# PC 20:1_22:4

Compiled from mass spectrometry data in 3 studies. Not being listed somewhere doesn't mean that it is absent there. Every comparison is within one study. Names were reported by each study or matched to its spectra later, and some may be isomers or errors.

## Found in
• RCC4 cells (Homo sapiens) [1 study]
• bone marrow-derived macrophages (Mus musculus) [1 study]
• liver (Mus musculus) [1 study]
• brain (Mus musculus) [1 study]

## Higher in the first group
• bone marrow-derived macrophages from mice; LPS plus IFNγ vs untreated: 5.9x (n=4)